## Human stool metaproteome from people without inflammatory bowel disease, before antibiotics [1-503 of 3020]

Stool was collected from people without inflammatory bowel disease before they started a course of antibiotics. Washed fecal material was lysed and its proteins were identified against a combined catalogue of human gut bacterial genomes and the human proteome. The resulting list therefore mixes proteins from gut microbes with proteins shed or secreted by the host into the intestine.

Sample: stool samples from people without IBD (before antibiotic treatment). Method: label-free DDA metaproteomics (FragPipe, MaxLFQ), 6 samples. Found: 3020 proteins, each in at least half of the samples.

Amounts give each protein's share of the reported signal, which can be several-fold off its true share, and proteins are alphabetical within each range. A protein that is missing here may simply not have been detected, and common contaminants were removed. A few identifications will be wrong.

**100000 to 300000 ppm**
- CELA3A

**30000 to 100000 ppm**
- IGHA1

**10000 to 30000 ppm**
- CTRC
- GP2
- S100A8

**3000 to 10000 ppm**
- AMY2A – Pancreatic alpha-amylase
- ASAH2 – Neutral ceramidase
- CELA2A – Chymotrypsin-like elastase family member 2A
- CPA1 – Carboxypeptidase A1
- CPB1 – Carboxypeptidase B
- CUZD1 – CUB and zona pellucida-like domain-containing protein 1
- DEFA3 – Neutrophil defensin 3
- DMBT1 – Scavenger receptor cysteine-rich domain-containing protein DMBT1
- IGHA2 – Immunoglobulin heavy constant alpha 2
- IGKC – Immunoglobulin kappa constant
- ITLN1 – Intelectin-1
- LGALS3BP – Galectin-3-binding protein
- MGYG000025318_00448 – Acetyl-CoA acetyltransferase
- MGYG000027028_01018 – NADP-specific glutamate dehydrogenase
- MGYG000065317_01676 – NAD-specific glutamate dehydrogenase
- MGYG000129913_00392 – hypothetical protein
- MGYG000142610_02000 – Reverse rubrerythrin-1
- MGYG000161452_00383 – Ketol-acid reductoisomerase (NADP(+))
- MGYG000198922_01057 – 3-hydroxybutyryl-CoA dehydrogenase
- MGYG000223486_01350 – 3-hydroxybutyryl-CoA dehydrogenase
- MGYG000258650_01390 – Reverse rubrerythrin-2
- MGYG000265359_01560 – L-fucose isomerase
- PIGR – Polymeric immunoglobulin receptor
- PNLIP – Pancreatic triacylglycerol lipase
- S100A9 – Protein S100-A9

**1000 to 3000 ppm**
- ALPI – Intestinal-type alkaline phosphatase
- CDHR2 – Cadherin-related family member 2
- CEACAM5 – Cell adhesion molecule CEACAM5
- CELA3B – Chymotrypsin-like elastase family member 3B
- CLCA1 – Calcium-activated chloride channel regulator 1
- CPA2 – Carboxypeptidase A2
- CTRB2 – Chymotrypsinogen B2
- DPEP1 – Dipeptidase 1
- ELANE – Neutrophil elastase
- ENPP7 – Ectonucleotide pyrophosphatase/phosphodiesterase family member 7
- EPX – Eosinophil peroxidase
- FCGBP – IgGFc-binding protein
- H4C1 – Histone H4
- IGHM – Immunoglobulin heavy constant mu
- IGHV3OR16-9 – Immunoglobulin heavy variable 3/OR16-9 (non-functional)
- IGLC3 – Immunoglobulin lambda constant 3
- IGLL5 – Immunoglobulin lambda-like polypeptide 5
- ITLN2 – Intelectin-2
- JCHAIN – Immunoglobulin J chain
- LGALS4 – Galectin-4
- LYZ – Lysozyme C
- MGYG000000954_01381 – 60 kDa chaperonin
- MGYG000002297_00217 – Phosphoenolpyruvate carboxykinase (ATP)
- MGYG000003506_00767 – Reverse rubrerythrin-1
- MGYG000004719_00133 – Acetyl-CoA acetyltransferase
- MGYG000005552_01135 – Enolase
- MGYG000005576_01570 – NADP-specific glutamate dehydrogenase
- MGYG000005960_01111 – Inosine-5'-monophosphate dehydrogenase
- MGYG000007329_01913 – 5-methyltetrahydrofolate:corrinoid/iron-sulfur protein co-methyltransferase
- MGYG000008336_01336 – L-fucose isomerase
- MGYG000008365_01958 – NAD-specific glutamate dehydrogenase
- MGYG000011400_01835 – 3-hydroxybutyryl-CoA dehydrogenase
- MGYG000011446_01199 – Elongation factor G
- MGYG000011574_01487 – Reverse rubrerythrin-1
- MGYG000011663_00250 – Reverse rubrerythrin-1
- MGYG000011832_01519 – NADP-specific glutamate dehydrogenase
- MGYG000016050_03100 – Phosphoenolpyruvate carboxykinase (ATP)
- MGYG000016855_00867 – Formate--tetrahydrofolate ligase
- MGYG000017996_01678 – PTS-dependent dihydroxyacetone kinase, dihydroxyacetone-binding subunit DhaK
- MGYG000023394_00502 – hypothetical protein
- MGYG000024699_00085 – hypothetical protein
- MGYG000028477_01294 – NADP-specific glutamate dehydrogenase
- MGYG000034888_00513 – Elongation factor G
- MGYG000035896_01673 – Glyceraldehyde-3-phosphate dehydrogenase
- MGYG000035931_00296 – Elongation factor Tu
- MGYG000036014_01106 – D-galactose-binding periplasmic protein
- MGYG000037502_00313 – Acyl-CoA dehydrogenase
- MGYG000038964_01181 – 3-hydroxybutyryl-CoA dehydrogenase
- MGYG000045900_01155 – Formate--tetrahydrofolate ligase
- MGYG000046568_00958 – hypothetical protein
- MGYG000047110_01584 – Acetyl-CoA acetyltransferase
- MGYG000048469_00546 – hypothetical protein
- MGYG000051956_01860 – 60 kDa chaperonin
- MGYG000054484_02141 – D-galactose-binding periplasmic protein
- MGYG000058273_00325 – Acetylornithine aminotransferase
- MGYG000059270_00186 – Phosphoglycerate kinase
- MGYG000062288_01686 – 5-methyltetrahydrofolate:corrinoid/iron-sulfur protein co-methyltransferase
- MGYG000064348_01375 – hypothetical protein
- MGYG000068791_01454 – Inosine-5'-monophosphate dehydrogenase
- MGYG000075662_00255 – NAD-specific glutamate dehydrogenase
- MGYG000076846_01958 – Formate--tetrahydrofolate ligase
- MGYG000080501_00646 – 3-hydroxybutyryl-CoA dehydrogenase
- MGYG000082531_03569 – Phosphoenolpyruvate carboxykinase (ATP)
- MGYG000083894_00254 – Pyruvate, phosphate dikinase
- MGYG000092648_01774 – Ketol-acid reductoisomerase (NADP(+))
- MGYG000096126_00637 – Elongation factor G
- MGYG000097970_01302 – 60 kDa chaperonin
- MGYG000098201_01009 – Phosphoenolpyruvate carboxykinase (ATP)
- MGYG000099931_00024 – Ketol-acid reductoisomerase (NADP(+))
- MGYG000105319_01461 – Ketol-acid reductoisomerase (NADP(+))
- MGYG000107875_01651 – Carbon monoxide dehydrogenase 1
- MGYG000110826_00736 – Phosphoenolpyruvate carboxykinase (ATP)
- MGYG000114223_00069 – Elongation factor Tu
- MGYG000114454_00260 – Pyruvate, phosphate dikinase
- MGYG000117926_00951 – Reverse rubrerythrin-1
- MGYG000120483_01050 – hypothetical protein
- MGYG000126163_00607 – NADP-specific glutamate dehydrogenase
- MGYG000129520_00107 – NAD-dependent methanol dehydrogenase
- MGYG000131627_00040 – Phosphoenolpyruvate carboxykinase (ATP)
- MGYG000135251_01441 – Formate--tetrahydrofolate ligase
- MGYG000136862_00513 – 3-hydroxybutyryl-CoA dehydrogenase
- MGYG000145332_01444 – hypothetical protein
- MGYG000151179_01806 – hypothetical protein
- MGYG000159247_00976 – hypothetical protein
- MGYG000161328_02494 – Transcription-repair-coupling factor
- MGYG000164672_01165 – 3-ketoacyl-CoA thiolase
- MGYG000169571_01653 – Chaperone protein DnaK
- MGYG000173504_02315 – Formate--tetrahydrofolate ligase
- MGYG000176048_02183 – hypothetical protein
- MGYG000179893_02178 – Short-chain-enoyl-CoA hydratase
- MGYG000192137_00334 – hypothetical protein
- MGYG000202388_01420 – Triosephosphate isomerase
- MGYG000203252_00611 – Transaldolase
- MGYG000210277_00244 – Pyruvate, phosphate dikinase
- MGYG000211470_00450 – Acetyl-CoA acetyltransferase
- MGYG000214415_01724 – Fatty acid oxidation complex subunit alpha
- MGYG000220225_00758 – NADP-specific glutamate dehydrogenase
- MGYG000225173_01907 – Elongation factor G
- MGYG000229434_01294 – 3-hydroxybutyryl-CoA dehydrogenase
- MGYG000233017_00829 – Formate--tetrahydrofolate ligase
- MGYG000242425_01432 – hypothetical protein
- MGYG000245675_01275 – NADP-specific glutamate dehydrogenase
- MGYG000248448_00520 – Elongation factor Tu
- MGYG000250322_00745 – Phosphoglycerate kinase
- MGYG000257123_00933 – Glyceraldehyde-3-phosphate dehydrogenase
- MGYG000267438_01101 – hypothetical protein
- MGYG000268410_00693 – Ketol-acid reductoisomerase (NAD(+))
- MGYG000278635_00644 – Elongation factor Tu
- MGYG000281995_01104 – Elongation factor G
- MGYG000287107_00882 – Pyruvate, phosphate dikinase
- MGYG000287638_00939 – Enolase
- MGYG000288342_01530 – Elongation factor Tu
- MGYG000288584_00644 – Ketol-acid reductoisomerase (NAD(+))
- MGYG000289294_02866 – Elongation factor Tu
- MPO – Myeloperoxidase
- MUC2 – Mucin-2
- PLA2G1B – Phospholipase A2
- PRSS2 – Trypsin-2
- TUFM – Elongation factor Tu, mitochondrial
- ZG16 – Zymogen granule membrane protein 16

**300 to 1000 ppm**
- AMY1B – Alpha-amylase 1B
- AMY2B – Alpha-amylase 2B
- ANPEP – Aminopeptidase N
- ANXA2 – Annexin A2
- APOD – Apolipoprotein D
- AZU1 – Azurocidin
- CA4 – Carbonic anhydrase 4
- CEACAM1 – Cell adhesion molecule CEACAM1
- CEACAM7 – Cell adhesion molecule CEACAM7
- CTSG – Cathepsin G
- FHL1 – Four and a half LIM domains protein 1
- GDPD3 – Lysophospholipase D GDPD3
- HSPA5 – Endoplasmic reticulum chaperone BiP
- IGHV3-7 – Immunoglobulin heavy variable 3-7
- IGKV3-20 – Immunoglobulin kappa variable 3-20
- LGALS3 – Galectin-3
- LTF – Lactotransferrin
- MEP1A – Meprin A subunit alpha
- MGYG000000077_01502 – Propanediol dehydratase small subunit
- MGYG000000181_02120 – Oleate hydratase
- MGYG000000626_00223 – Acetyl-CoA acetyltransferase
- MGYG000000687_01276 – hypothetical protein
- MGYG000001315_01869 – 3-hydroxybutyryl-CoA dehydrogenase
- MGYG000002409_01000 – Inosamine-phosphate amidinotransferase 1
- MGYG000003786_00668 – Aspartate-semialdehyde dehydrogenase 2
- MGYG000003853_00240 – D-tagatose-1,6-bisphosphate aldolase subunit GatY
- MGYG000003992_01709 – Elongation factor Tu
- MGYG000004604_00757 – Phosphoglycerate kinase
- MGYG000004736_01646 – putative enoyl-CoA hydratase echA12
- MGYG000004839_02300 – Transaldolase
- MGYG000004927_01272 – 60 kDa chaperonin
- MGYG000004941_01317 – Protein FixA
- MGYG000005150_00107 – hypothetical protein
- MGYG000005975_02237 – Phosphoenolpyruvate carboxykinase (ATP)
- MGYG000006163_03610 – Elongation factor Tu
- MGYG000006222_01585 – Glyceraldehyde-3-phosphate dehydrogenase
- MGYG000006252_00580 – Glyceraldehyde-3-phosphate dehydrogenase
- MGYG000006657_01684 – 2,3-bisphosphoglycerate-independent phosphoglycerate mutase
- MGYG000006692_02244 – Elongation factor Tu
- MGYG000007215_01564 – Aspartate carbamoyltransferase
- MGYG000007846_00841 – hypothetical protein
- MGYG000007846_01327 – Lactose-binding protein
- MGYG000007862_00283 – PTS system mannose-specific EIID component
- MGYG000008048_02182 – Glucose-6-phosphate isomerase
- MGYG000008160_01049 – Xylulose-5-phosphate/fructose-6-phosphate phosphoketolase
- MGYG000008307_01470 – 60 kDa chaperonin
- MGYG000009013_00164 – 60 kDa chaperonin
- MGYG000009066_02151 – Trehalose import ATP-binding protein SugC
- MGYG000009127_01821 – 5-methyltetrahydrofolate:corrinoid/iron-sulfur protein co-methyltransferase
- MGYG000009742_03894 – Phosphoenolpyruvate carboxykinase (ATP)
- MGYG000009808_01481 – NADP-specific glutamate dehydrogenase
- MGYG000009961_00181 – Aldehyde oxidoreductase
- MGYG000010630_02289 – Phosphate acetyltransferase
- MGYG000011342_01173 – Fructose-bisphosphate aldolase
- MGYG000011691_00325 – L-arabinose isomerase
- MGYG000011789_00547 – Glyceraldehyde-3-phosphate dehydrogenase
- MGYG000012216_01542 – NAD-specific glutamate dehydrogenase
- MGYG000012221_01064 – 5-methyltetrahydrofolate:corrinoid/iron-sulfur protein co-methyltransferase
- MGYG000012232_01901 – Phosphoribosylaminoimidazole-succinocarboxamide synthase
- MGYG000012233_00187 – Elongation factor Tu
- MGYG000012995_01221 – hypothetical protein
- MGYG000013348_01155 – Formate--tetrahydrofolate ligase
- MGYG000013396_01871 – Chaperone protein DnaK
- MGYG000013488_01843 – hypothetical protein
- MGYG000013498_00462 – Heme-binding protein A
- MGYG000013829_01346 – NAD-specific glutamate dehydrogenase
- MGYG000013945_02151 – Elongation factor Tu
- MGYG000014436_00225 – Succinate-semialdehyde dehydrogenase (acetylating)
- MGYG000015189_00771 – Transaldolase
- MGYG000015384_01871 – NAD-specific glutamate dehydrogenase
- MGYG000015388_00861 – Transaldolase
- MGYG000015510_01082 – Enolase
- MGYG000015664_01471 – 30S ribosomal protein S4
- MGYG000015802_01951 – Phosphoenolpyruvate carboxykinase (ATP)
- MGYG000015882_00293 – Transaldolase
- MGYG000015908_01677 – Putative ABC transporter substrate-binding protein YesO
- MGYG000017334_00619 – D-proline reductase proprotein PrdA
- MGYG000017394_00349 – Pyruvate synthase
- MGYG000018071_01258 – Acetate kinase
- MGYG000018332_00594 – Transaldolase
- MGYG000018602_00700 – Elongation factor Tu
- MGYG000018878_02184 – Transaldolase
- MGYG000019522_00896 – Xylulose-5-phosphate/fructose-6-phosphate phosphoketolase
- MGYG000020511_01245 – Ketol-acid reductoisomerase (NAD(+))
- MGYG000020774_00206 – Enolase
- MGYG000021030_01006 – Fructose-bisphosphate aldolase
- MGYG000021275_01032 – Lactose-binding protein
- MGYG000022100_00967 – hypothetical protein
- MGYG000022425_00914 – Long-chain-alcohol dehydrogenase 1
- MGYG000023021_00711 – Phosphoenolpyruvate carboxykinase (ATP)
- MGYG000023745_00557 – Pyruvate synthase
- MGYG000025008_01119 – Fructoselysine 3-epimerase
- MGYG000025434_00520 – Glucose-6-phosphate isomerase
- MGYG000026004_01874 – hypothetical protein
- MGYG000026465_00886 – 60 kDa chaperonin
- MGYG000027272_01534 – Elongation factor G
- MGYG000028095_00387 – hypothetical protein
- MGYG000028456_01709 – 60 kDa chaperonin
- MGYG000028500_00348 – Acetate kinase
- MGYG000029487_01119 – Gamma-glutamyl phosphate reductase
- MGYG000030038_00281 – Xylose isomerase
- MGYG000032848_01546 – Short-chain-enoyl-CoA hydratase
- MGYG000033868_00778 – Pyruvate, phosphate dikinase
- MGYG000034879_01165 – NADP-specific glutamate dehydrogenase
- MGYG000035563_01224 – NAD(P)-specific glutamate dehydrogenase
- MGYG000036048_02044 – Acetyl-CoA acetyltransferase
- MGYG000036473_00801 – Propanediol utilization protein PduB
- MGYG000036520_02030 – Triosephosphate isomerase
- MGYG000036983_01368 – Xylose isomerase
- MGYG000037161_00375 – Phosphoglycerate kinase
- MGYG000037944_02624 – Transaldolase
- MGYG000038313_01118 – Ketol-acid reductoisomerase (NADP(+))
- MGYG000038315_01175 – NAD-specific glutamate dehydrogenase
- MGYG000038732_01495 – Succinate-semialdehyde dehydrogenase (acetylating)
- MGYG000039371_01665 – Glucose-6-phosphate isomerase
- MGYG000040615_03518 – Proline racemase
- MGYG000043357_03365 – hypothetical protein
- MGYG000043706_01085 – Transaldolase
- MGYG000043848_01442 – Enolase
- MGYG000044570_02721 – hypothetical protein
- MGYG000045217_00092 – Thioredoxin reductase
- MGYG000046182_01101 – hypothetical protein
- MGYG000046540_01068 – Branched-chain-amino-acid aminotransferase
- MGYG000047287_00722 – Polyribonucleotide nucleotidyltransferase
- MGYG000048231_00690 – Elongation factor Tu
- MGYG000048504_01004 – Adenylosuccinate synthetase
- MGYG000048889_02532 – NAD-specific glutamate dehydrogenase
- MGYG000049910_00820 – Ornithine carbamoyltransferase, catabolic
- MGYG000050778_01554 – 3-hydroxybutyryl-CoA dehydrogenase
- MGYG000051480_01409 – 2,3-bisphosphoglycerate-independent phosphoglycerate mutase
- MGYG000051598_01589 – NAD-specific glutamate dehydrogenase
- MGYG000051739_01000 – hypothetical protein
- MGYG000053233_00467 – Triosephosphate isomerase
- MGYG000053601_00992 – Oleate hydratase
- MGYG000054453_02633 – hypothetical protein
- MGYG000054484_01468 – hypothetical protein
- MGYG000058181_04871 – Fructose-bisphosphate aldolase
- MGYG000058230_03897 – Reverse rubrerythrin-1
- MGYG000059073_00259 – Acetyl-CoA acetyltransferase
- MGYG000060362_02460 – Methylthioribulose-1-phosphate dehydratase
- MGYG000063012_00133 – Chaperone protein DnaK
- MGYG000064068_01379 – hypothetical protein
- MGYG000064593_00759 – Purine nucleoside phosphorylase DeoD-type
- MGYG000064635_01028 – hypothetical protein
- MGYG000065257_00268 – Choline trimethylamine-lyase
- MGYG000066818_00279 – Chaperone protein DnaK
- MGYG000066884_00474 – Acetylene hydratase
- MGYG000067673_01891 – Enolase
- MGYG000067712_00572 – Acyl-CoA dehydrogenase
- MGYG000067862_02447 – Flagellin B
- MGYG000069087_02103 – hypothetical protein
- MGYG000070330_01610 – Phosphoenolpyruvate carboxykinase (ATP)
- MGYG000071975_00496 – Glyceraldehyde-3-phosphate dehydrogenase
- MGYG000072220_02143 – D-tagatose-1,6-bisphosphate aldolase subunit KbaY
- MGYG000072873_00292 – hypothetical protein
- MGYG000072915_01379 – NADP-specific glutamate dehydrogenase
- MGYG000074126_01641 – hypothetical protein
- MGYG000074192_00367 – Reverse rubrerythrin-1
- MGYG000075218_00281 – hypothetical protein
- MGYG000078658_00834 – hypothetical protein
- MGYG000084592_00176 – Reverse rubrerythrin-1
- MGYG000086368_00271 – Glucose/galactose-binding lipoprotein
- MGYG000088247_00105 – Multiple sugar-binding periplasmic receptor ChvE
- MGYG000090181_02758 – hypothetical protein
- MGYG000092473_02559 – Reverse rubrerythrin-1
- MGYG000094544_01338 – Membrane lipoprotein TmpC
- MGYG000095058_00417 – Acetate kinase
- MGYG000095083_01089 – hypothetical protein
- MGYG000096599_00923 – Enolase
- MGYG000097330_03093 – hypothetical protein
- MGYG000097940_00345 – Branched-chain-amino-acid aminotransferase
- MGYG000100070_02471 – 60 kDa chaperonin
- MGYG000101485_01169 – hypothetical protein
- MGYG000104745_03274 – Elongation factor Tu
- MGYG000104981_00695 – Chaperone protein DnaK
- MGYG000105496_01413 – Pyruvate, phosphate dikinase
- MGYG000105665_00870 – Acyl-CoA dehydrogenase, short-chain specific
- MGYG000106366_01645 – Phosphoglycerate kinase
- MGYG000110763_00589 – hypothetical protein
- MGYG000111122_01606 – 60 kDa chaperonin
- MGYG000111254_01821 – Glucose/galactose-binding lipoprotein
- MGYG000112444_01583 – 60 kDa chaperonin
- MGYG000113523_01933 – Glucose/galactose-binding lipoprotein
- MGYG000114409_00150 – Formate acetyltransferase
- MGYG000114553_00888 – Cyclodextrin-binding protein
- MGYG000115019_00554 – putative enoyl-CoA hydratase echA12
- MGYG000115518_01276 – Fatty acid oxidation complex subunit alpha
- MGYG000115859_01762 – Carbon monoxide dehydrogenase/acetyl-CoA synthase subunit alpha
- MGYG000116304_00241 – Caffeyl-CoA reductase-Etf complex subunit CarD
- MGYG000116940_00196 – 60 kDa chaperonin
- MGYG000117123_01137 – Crotonobetainyl-CoA dehydrogenase
- MGYG000119545_01282 – NADP-specific glutamate dehydrogenase
- MGYG000121544_01093 – Aspartate-semialdehyde dehydrogenase 2
- MGYG000122827_02339 – Phosphoglycerate kinase
- MGYG000122895_00772 – hypothetical protein
- MGYG000123088_01209 – Pyruvate, phosphate dikinase
- MGYG000124463_01802 – Formate--tetrahydrofolate ligase
- MGYG000125391_01307 – Elongation factor Tu
- MGYG000127146_01049 – 60 kDa chaperonin
- MGYG000127805_01776 – Ketol-acid reductoisomerase (NAD(+))
- MGYG000127968_00920 – Cysteine synthase
- MGYG000128265_01683 – Phosphate acetyltransferase
- MGYG000128956_00239 – Oligopeptide-binding protein OppA
- MGYG000131705_05357 – Reverse rubrerythrin-1
- MGYG000131735_00643 – Elongation factor G
- MGYG000135165_01123 – hypothetical protein
- MGYG000135338_00382 – hypothetical protein
- MGYG000139030_01808 – Elongation factor Ts
- MGYG000139817_00511 – Glyceraldehyde-3-phosphate dehydrogenase
- MGYG000141508_02480 – hypothetical protein
- MGYG000142610_00683 – Succinate-semialdehyde dehydrogenase (acetylating)
- MGYG000142730_01030 – L-fucose mutarotase
- MGYG000146461_01251 – Cyclodextrin-binding protein
- MGYG000147234_01391 – 60 kDa chaperonin
- MGYG000147808_01079 – hypothetical protein
- MGYG000150159_00133 – hypothetical protein
- MGYG000153167_02137 – hypothetical protein
- MGYG000153194_00869 – Formate acetyltransferase
- MGYG000153488_01225 – D-galactose-binding periplasmic protein
- MGYG000153684_00359 – hypothetical protein
- MGYG000155682_00635 – Short-chain-enoyl-CoA hydratase
- MGYG000156636_00332 – Glycerol dehydratase large subunit
- MGYG000157801_00292 – Phosphate acetyltransferase
- MGYG000158039_01504 – Phosphoenolpyruvate carboxykinase (ATP)
- MGYG000158302_01884 – hypothetical protein
- MGYG000160706_01364 – DNA-directed RNA polymerase subunit beta'
- MGYG000160763_02233 – hypothetical protein
- MGYG000162027_00255 – Reverse rubrerythrin-1
- MGYG000162657_00450 – hypothetical protein
- MGYG000162845_01151 – hypothetical protein
- MGYG000163055_01286 – Pyruvate, phosphate dikinase
- MGYG000163093_02077 – hypothetical protein
- MGYG000164888_02945 – hypothetical protein
- MGYG000165432_01476 – hypothetical protein
- MGYG000165991_01521 – NAD-specific glutamate dehydrogenase
- MGYG000169534_01336 – hypothetical protein
- MGYG000169671_00252 – Elongation factor Tu
- MGYG000170874_00561 – Tryptophanase
- MGYG000171124_01734 – 60 kDa chaperonin
- MGYG000173407_01179 – Fructose-bisphosphate aldolase
- MGYG000174610_00356 – Acryloyl-CoA reductase electron transfer subunit gamma
- MGYG000175069_01352 – Oligopeptide-binding protein OppA
- MGYG000176509_00893 – Phosphoglycerate kinase
- MGYG000177452_03860 – Short-chain-enoyl-CoA hydratase
- MGYG000179317_00635 – Triosephosphate isomerase
- MGYG000179733_02459 – Bifunctional purine biosynthesis protein PurH
- MGYG000180716_00430 – Elongation factor Tu
- MGYG000181433_00785 – hypothetical protein
- MGYG000183972_00905 – Elongation factor G
- MGYG000185045_01228 – Ketol-acid reductoisomerase (NAD(+))
- MGYG000185079_01135 – hypothetical protein
- MGYG000185636_00413 – hypothetical protein
- MGYG000186555_00230 – Fructose-bisphosphate aldolase
- MGYG000187779_00201 – 60 kDa chaperonin
- MGYG000191447_00011 – Formate--tetrahydrofolate ligase
- MGYG000192897_00707 – Oleate hydratase
- MGYG000194432_01080 – Oligopeptide-binding protein SarA
- MGYG000197896_02033 – Ketol-acid reductoisomerase (NAD(+))
- MGYG000199052_00691 – hypothetical protein
- MGYG000201496_01340 – Sorbitol dehydrogenase
- MGYG000203566_02655 – Glucose/galactose-binding lipoprotein
- MGYG000204177_01666 – Pyruvate, phosphate dikinase
- MGYG000204429_01943 – Pyruvate, phosphate dikinase
- MGYG000204992_01300 – Glyceraldehyde-3-phosphate dehydrogenase
- MGYG000205938_01911 – Uronate isomerase
- MGYG000208368_00152 – Elongation factor G
- MGYG000209139_00736 – hypothetical protein
- MGYG000209385_01911 – Transaldolase
- MGYG000211768_01027 – Elongation factor Tu
- MGYG000212167_02190 – hypothetical protein
- MGYG000212416_00416 – Ketol-acid reductoisomerase (NADP(+))
- MGYG000213096_00929 – Lactose-binding protein
- MGYG000214951_02577 – Acetyl-CoA acetyltransferase
- MGYG000217664_00211 – 2,3-bisphosphoglycerate-independent phosphoglycerate mutase
- MGYG000218018_00932 – Phosphoribosylamine--glycine ligase
- MGYG000220167_01416 – Reverse rubrerythrin-1
- MGYG000223291_01583 – Formate acetyltransferase
- MGYG000224441_02216 – Formate acetyltransferase
- MGYG000227042_00842 – hypothetical protein
- MGYG000227835_01625 – Ketol-acid reductoisomerase (NADP(+))
- MGYG000227876_00807 – Pyruvate synthase
- MGYG000228830_01101 – Malate dehydrogenase
- MGYG000228904_01292 – Uronate isomerase
- MGYG000231406_01030 – Multiple sugar-binding periplasmic receptor ChvE
- MGYG000232641_01419 – Inosine-5'-monophosphate dehydrogenase
- MGYG000233058_01067 – Multiple sugar-binding protein
- MGYG000234302_01422 – 60 kDa chaperonin
- MGYG000235076_00136 – Acyl-CoA dehydrogenase, short-chain specific
- MGYG000239367_01866 – Acyl-CoA dehydrogenase, short-chain specific
- MGYG000239914_00352 – hypothetical protein
- MGYG000242179_00064 – Reverse rubrerythrin-1
- MGYG000242787_02102 – Ketol-acid reductoisomerase (NAD(+))
- MGYG000243030_01465 – NADP-specific glutamate dehydrogenase
- MGYG000245413_00780 – Elongation factor Tu-B
- MGYG000246939_00256 – Chaperone protein DnaK
- MGYG000247320_02848 – hypothetical protein
- MGYG000248585_00877 – Tryptophanase 1
- MGYG000250056_01690 – hypothetical protein
- MGYG000251612_00322 – Glyoxylate/hydroxypyruvate reductase B
- MGYG000252714_02083 – Acetate kinase
- MGYG000252779_01422 – Caffeyl-CoA reductase-Etf complex subunit CarE
- MGYG000253232_02362 – Phosphoenolpyruvate carboxykinase (ATP)
- MGYG000253315_01768 – NADP-specific glutamate dehydrogenase
- MGYG000254855_01879 – Phosphoenolpyruvate carboxykinase (ATP)
- MGYG000255349_02572 – Phosphoenolpyruvate carboxykinase (ATP)
- MGYG000256022_00398 – Enolase
- MGYG000257577_00115 – Methylmalonyl-CoA mutase large subunit
- MGYG000258752_01573 – HTH-type transcriptional repressor PurR
- MGYG000260848_01455 – hypothetical protein
- MGYG000261003_00297 – Phosphoenolpyruvate carboxykinase (ATP)
- MGYG000261481_00295 – hypothetical protein
- MGYG000263047_00878 – Ketol-acid reductoisomerase
- MGYG000264138_01356 – hypothetical protein
- MGYG000266151_02705 – 3-hydroxybutyryl-CoA dehydrogenase
- MGYG000266169_00378 – DNA-directed RNA polymerase subunit alpha
- MGYG000269511_00018 – Elongation factor Tu
- MGYG000270213_01227 – Methylthioribulose-1-phosphate dehydratase
- MGYG000270536_03061 – NAD(P)-specific glutamate dehydrogenase
- MGYG000272729_00085 – hypothetical protein
- MGYG000274180_01056 – 60 kDa chaperonin
- MGYG000274597_01026 – Autoinducer 2-binding protein LsrB
- MGYG000275617_00216 – hypothetical protein
- MGYG000277059_00410 – Methylthioribulose-1-phosphate dehydratase
- MGYG000280119_01566 – hypothetical protein
- MGYG000282233_00658 – NADP-specific glutamate dehydrogenase
- MGYG000282417_00540 – Elongation factor Tu
- MGYG000282487_00531 – Glucose-6-phosphate isomerase
- MGYG000283546_00553 – Transaldolase
- MGYG000285334_01782 – Xylulose-5-phosphate phosphoketolase
- MGYG000285840_01116 – Aldehyde-alcohol dehydrogenase
- MGYG000287526_01274 – Elongation factor Tu
- MGYG000289056_00894 – Carbon monoxide dehydrogenase/acetyl-CoA synthase subunit alpha
- MGYG000289253_01440 – Ornithine carbamoyltransferase, catabolic
- MME – Neprilysin
- MYH1 – Myosin-1
- MYH3 – Myosin-3
- MYH4 – Myosin-4
- MYH6 – Myosin-6
- MYL1 – Myosin light chain 1/3, skeletal muscle isoform
- PLA2G2A – Phospholipase A2, membrane associated
- PRH1 – Salivary acidic proline-rich phosphoprotein 1/2
- PRSS1 – Serine protease 1
- PRTN3 – Myeloblastin
- PSAP – Prosaposin
- REG1A – Lithostathine-1-alpha
- RPS27A – Ubiquitin-ribosomal protein eS31 fusion protein
- S100A6 – Protein S100-A6
- SERPINA1 – Alpha-1-antitrypsin
- SLC26A3 – Chloride anion exchanger
- SQOR – Sulfide:quinone oxidoreductase, mitochondrial
- TMPRSS15 – Enteropeptidase
- TPM3 – Tropomyosin alpha-3 chain
- XPNPEP2 – Xaa-Pro aminopeptidase 2

Host pancreatic digestive enzymes (CELA3A, CTRC, CPA1, CPB1, PNLIP, AMY2A) and secretory immunoglobulin components (IGHA1, IGKC, PIGR) lead the list. Bacterial entries are mostly central metabolic enzymes such as glutamate dehydrogenases, formate–tetrahydrofolate ligases and 3-hydroxybutyryl-CoA dehydrogenases, alongside oxidative-stress proteins (reverse rubrerythrins). Each bacterial entry is named after one reference genome in a gut catalogue, so similar proteins from related species can be spread across several entries.